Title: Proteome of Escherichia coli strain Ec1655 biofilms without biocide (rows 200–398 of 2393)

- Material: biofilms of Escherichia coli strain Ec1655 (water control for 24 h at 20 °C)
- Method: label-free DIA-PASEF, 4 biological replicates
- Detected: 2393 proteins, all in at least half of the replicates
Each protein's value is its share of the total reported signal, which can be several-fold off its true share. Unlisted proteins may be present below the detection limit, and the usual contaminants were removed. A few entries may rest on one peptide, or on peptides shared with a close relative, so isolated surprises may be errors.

hflC (Modulator of FtsH protease HflC): 0.11%; ssb (Single-stranded DNA-binding protein): 0.11%; nfuA (Fe/S biogenesis protein NfuA): 0.11%; luxS (S-ribosylhomocysteine lyase): 0.11%; grcA (Autonomous glycyl radical cofactor): 0.11%; degQ (Periplasmic pH-dependent serine endoprotease DegQ): 0.11%; deoB (Phosphopentomutase): 0.11%; recA (Protein RecA): 0.11%; ygaM (Uncharacterized protein YgaM): 0.11%; frdB (Fumarate reductase iron-sulfur subunit): 0.11%; rplR (Large ribosomal subunit protein uL18): 0.1%.
dkgA (Methylglyoxal reductase DkgA): 0.1%; prs (Ribose-phosphate pyrophosphokinase): 0.1%; ydgA (Protein YdgA): 0.1%; ygiW (Protein YgiW): 0.1%; pyrG (CTP synthase): 0.1%; yahK (Aldehyde reductase YahK): 0.1%; yiaF (Uncharacterized protein YiaF): 0.1%; talA (Transaldolase A): 0.1%; fabG (3-oxoacyl-[acyl-carrier-protein] reductase FabG): 0.1%; minD (Septum site-determining protein MinD): 0.1%; glnB (Nitrogen regulatory protein P-II 1): 0.1%.
ackA (Acetate kinase): 0.1%; gyrA (DNA gyrase subunit A): 0.099%; ftsH (ATP-dependent zinc metalloprotease FtsH): 0.099%; rplT (Large ribosomal subunit protein bL20): 0.098%; hfq (RNA-binding protein Hfq): 0.097%; fabB (3-oxoacyl-[acyl-carrier-protein] synthase 1): 0.096%; yebF (Protein YebF): 0.096%; astC (Succinylornithine transaminase): 0.096%; pgl (6-phosphogluconolactonase): 0.096%; rcsB (Transcriptional regulatory protein RcsB): 0.095%; glnA (Glutamine synthetase): 0.095%.
pyrD (Dihydroorotate dehydrogenase (quinone)): 0.095%; elbB (Glyoxalase ElbB): 0.094%; manZ (PTS system mannose-specific EIID component): 0.094%; ggt (Glutathione hydrolase proenzyme): 0.094%; asd (Aspartate-semialdehyde dehydrogenase): 0.094%; proS (Proline--tRNA ligase): 0.093%; atpF (ATP synthase subunit b): 0.093%; groES (Co-chaperonin GroES): 0.093%; tolB (Tol-Pal system protein TolB): 0.093%; sspA (Stringent starvation protein A): 0.093%; osmE (Osmotically-inducible putative lipoprotein OsmE): 0.092%.
deoD (Purine nucleoside phosphorylase DeoD-type): 0.092%; dcrB (Inner membrane lipoprotein DcrB): 0.092%; fabF (3-oxoacyl-[acyl-carrier-protein] synthase 2): 0.091%; fbaB (Fructose-bisphosphate aldolase class 1): 0.089%; nusB (Transcription antitermination protein NusB): 0.089%; deoC (Deoxyribose-phosphate aldolase): 0.089%; pepN (Aminopeptidase N): 0.088%; katE (Catalase HPII): 0.088%; panB (3-methyl-2-oxobutanoate hydroxymethyltransferase): 0.088%; rpoA (DNA-directed RNA polymerase subunit alpha): 0.088%; sdhB (Succinate dehydrogenase iron-sulfur subunit): 0.088%.
nusA (Transcription termination/antitermination protein NusA): 0.087%; manX (PTS system mannose-specific EIIAB component): 0.087%; fruA (PTS system fructose-specific EIIB'BC component): 0.087%; ytfQ (Galactofuranose-binding protein YtfQ): 0.086%; accC (Biotin carboxylase): 0.086%; cyoA (Cytochrome bo(3) ubiquinol oxidase subunit 2): 0.086%; leuS (Leucine--tRNA ligase): 0.085%; mtnN (5'-methylthioadenosine/S-adenosylhomocysteine nucleosidase): 0.085%; fruK (1-phosphofructokinase): 0.085%; cspI (Cold shock-like protein CspI): 0.084%; infC (Translation initiation factor IF-3): 0.084%.
glyS (Glycine--tRNA ligase beta subunit): 0.083%; yfiF (Uncharacterized tRNA/rRNA methyltransferase YfiF): 0.083%; zwf (Glucose-6-phosphate 1-dehydrogenase): 0.081%; pepQ (Xaa-Pro dipeptidase): 0.081%; gcvT (Aminomethyltransferase): 0.081%; glcB (Malate synthase G): 0.08%; crp (DNA-binding transcriptional dual regulator CRP): 0.08%; fur (Ferric uptake regulation protein): 0.08%; rpmH (Large ribosomal subunit protein bL34): 0.08%; gltI (Glutamate/aspartate import solute-binding protein): 0.08%; ppnP (Pyrimidine/purine nucleoside phosphorylase): 0.079%.
gabT (4-aminobutyrate aminotransferase GabT): 0.077%; dapD (2,3,4,5-tetrahydropyridine-2,6-dicarboxylate N-succinyltransferase): 0.077%; yibF (Uncharacterized GST-like protein YibF): 0.077%; ptsG (PTS system glucose-specific EIICB component): 0.077%; uspG (Universal stress protein UP12): 0.077%; mscL (Large-conductance mechanosensitive channel): 0.077%; purE (N5-carboxyaminoimidazole ribonucleotide mutase): 0.076%; rplW (Large ribosomal subunit protein uL23): 0.076%; chrR (Quinone reductase): 0.076%; mreB (Cell shape-determining protein MreB): 0.076%; gcd (Quinoprotein glucose dehydrogenase): 0.075%.
dacC (D-alanyl-D-alanine carboxypeptidase DacC): 0.074%; sodB (Superoxide dismutase [Fe]): 0.074%; cbpA (Curved DNA-binding protein): 0.074%; yihI (Der GTPase-activating protein YihI): 0.073%; glf (UDP-galactopyranose mutase): 0.073%; msrA (Peptide methionine sulfoxide reductase MsrA): 0.073%; adhP (Alcohol dehydrogenase, propanol-preferring): 0.073%; rdgB (dITP/XTP pyrophosphatase): 0.073%; gltX (Glutamate--tRNA ligase): 0.073%; metK (S-adenosylmethionine synthase): 0.072%; gyrB (DNA gyrase subunit B): 0.072%.
bcp (Peroxiredoxin Bcp): 0.072%; metG (Methionine--tRNA ligase): 0.072%; serS (Serine--tRNA ligase): 0.072%; cydB (Cytochrome bd-I ubiquinol oxidase subunit 2): 0.072%; ppiB (Peptidyl-prolyl cis-trans isomerase B): 0.072%; glpA (Anaerobic glycerol-3-phosphate dehydrogenase subunit A): 0.072%; tktB (Transketolase 2): 0.071%; zapG (Z-ring associated protein G): 0.071%; ahr (Aldehyde reductase Ahr): 0.07%; ydfZ (Putative selenoprotein YdfZ): 0.07%; uspF (Universal stress protein F): 0.07%.
ynjE (Thiosulfate sulfurtransferase YnjE): 0.07%; pepB (Peptidase B): 0.07%; purH (Bifunctional purine biosynthesis protein PurH): 0.069%; csgG (Curli production assembly/transport component CsgG): 0.069%; qorA (Quinone oxidoreductase 1): 0.069%; eda (KHG/KDPG aldolase): 0.069%; ftsZ (Cell division protein FtsZ): 0.068%; htpG (Chaperone protein HtpG): 0.068%; guaA (GMP synthase [glutamine-hydrolyzing]): 0.068%; guaC (GMP reductase): 0.068%; dapA (4-hydroxy-tetrahydrodipicolinate synthase): 0.068%.
yjdN (Protein YjdN): 0.067%; rmf (Ribosome modulation factor): 0.067%; suhB (Nus factor SuhB): 0.067%; iscU (Iron-sulfur cluster assembly scaffold protein IscU): 0.066%; trpS (Tryptophan--tRNA ligase): 0.066%; maeB (NADP-dependent malic enzyme): 0.066%; lptA (Lipopolysaccharide export system protein LptA): 0.065%; cysS (Cysteine--tRNA ligase): 0.065%; glpQ (Glycerophosphodiester phosphodiesterase, periplasmic): 0.065%; serC (Phosphoserine aminotransferase): 0.064%; sucA (2-oxoglutarate dehydrogenase E1 component): 0.064%.
lpdA (Dihydrolipoyl dehydrogenase): 0.064%; kbl (2-amino-3-ketobutyrate coenzyme A ligase): 0.064%; putA (Bifunctional protein PutA): 0.064%; purB (Adenylosuccinate lyase): 0.064%; gmhB (D-glycero-beta-D-manno-heptose-1,7-bisphosphate 7-phosphatase): 0.064%; yggE (Uncharacterized protein YggE): 0.064%; ppsA (Phosphoenolpyruvate synthase): 0.064%; ribB (3,4-dihydroxy-2-butanone 4-phosphate synthase): 0.064%; purM (Phosphoribosylformylglycinamidine cyclo-ligase): 0.063%; ettA (Energy-dependent translational throttle protein EttA): 0.063%; rpmE (Large ribosomal subunit protein bL31): 0.063%.
clpB (Chaperone protein ClpB): 0.063%; udp (Uridine phosphorylase): 0.063%; folD (Bifunctional protein FolD): 0.062%; cspG (Cold shock-like protein CspG): 0.062%; greA (Transcription elongation factor GreA): 0.062%; ileS (Isoleucine--tRNA ligase): 0.062%; ydiZ (Uncharacterized protein YdiZ): 0.062%; ldhA (D-lactate dehydrogenase): 0.061%; ydcL (Uncharacterized lipoprotein YdcL): 0.061%; bamA (Outer membrane protein assembly factor BamA): 0.061%; cheW (Chemotaxis protein CheW): 0.061%.
clpX (ATP-dependent Clp protease ATP-binding subunit ClpX): 0.061%; folA (Dihydrofolate reductase): 0.061%; agp (Glucose-1-phosphatase): 0.06%; pyrF (Orotidine 5'-phosphate decarboxylase): 0.06%; yjbR (Uncharacterized protein YjbR): 0.06%; glgA (Glycogen synthase): 0.06%; pgi (Glucose-6-phosphate isomerase): 0.06%; rne (Ribonuclease E): 0.06%; rbfA (30S ribosome-binding factor): 0.059%; prmB (Ribosomal protein uL3 glutamine methyltransferase): 0.059%; patD (Gamma-aminobutyraldehyde dehydrogenase): 0.059%.
psd (Phosphatidylserine decarboxylase proenzyme): 0.058%; darP (Dual-action ribosomal maturation protein DarP): 0.058%; rpiA (Ribose-5-phosphate isomerase A): 0.058%; pgm (Phosphoglucomutase): 0.058%; rpsS (Small ribosomal subunit protein uS19): 0.058%; alaS (Alanine--tRNA ligase): 0.058%; ftnA (Bacterial non-heme ferritin): 0.057%; iscS (Cysteine desulfurase IscS): 0.057%; galF (UTP--glucose-1-phosphate uridylyltransferase): 0.057%; clpA (ATP-dependent Clp protease ATP-binding subunit ClpA): 0.057%; potD (Spermidine/putrescine-binding periplasmic protein): 0.057%.
mog (Molybdopterin adenylyltransferase): 0.056%; acuI (Probable acrylyl-CoA reductase AcuI): 0.056%; nrdA (Ribonucleoside-diphosphate reductase 1 subunit alpha): 0.056%; bamC (Outer membrane protein assembly factor BamC): 0.056%; rsfS (Ribosomal silencing factor RsfS): 0.055%; gltB (Glutamate synthase [NADPH] large chain): 0.055%; der (GTPase Der): 0.055%; frdA (Fumarate reductase flavoprotein subunit): 0.055%; ybeZ (PhoH-like protein): 0.054%; cyoB (Cytochrome bo(3) ubiquinol oxidase subunit 1): 0.054%; yecD (Isochorismatase family protein YecD): 0.054%.
yeiP (Elongation factor P-like protein): 0.054%; topA (DNA topoisomerase 1): 0.054%; yceD (Large ribosomal RNA subunit accumulation protein YceD): 0.054%; prlC (Oligopeptidase A): 0.054%; speA (Biosynthetic arginine decarboxylase): 0.054%; ydgH (Protein YdgH): 0.053%; pheT (Phenylalanine--tRNA ligase beta subunit): 0.053%; accD (Acetyl-coenzyme A carboxylase carboxyl transferase subunit beta): 0.053%; glpF (Glycerol uptake facilitator protein): 0.053%; poxB (Pyruvate dehydrogenase [ubiquinone]): 0.053%; tyrB (Aromatic-amino-acid aminotransferase): 0.053%.
yoaC (Uncharacterized protein YoaC): 0.052%.